PBANKA_0941800 histone H2B, putative in Plasmodium berghei

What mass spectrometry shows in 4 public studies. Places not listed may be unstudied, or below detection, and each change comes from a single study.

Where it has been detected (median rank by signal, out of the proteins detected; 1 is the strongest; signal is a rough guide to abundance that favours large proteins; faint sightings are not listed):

- schizonts | no. 5 of 1800 (1 study)
- zygotes | no. 140 of 1200 (1 study)
- salivary gland (Anopheles gambiae with Plasmodium berghei) | no. 1100 of 3000 (1 study)

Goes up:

- salivary glands of adult female Anopheles gambiae mosquitoes; Plasmodium berghei infection vs uninfected: quantified only in P. berghei infected (n=3)

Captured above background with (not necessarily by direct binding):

- anti-RFP pull-downs from Plasmodium berghei ANKA schizonts; mCherry-PP1c pull-down vs wild-type control pull-down: 2.1x (n=5)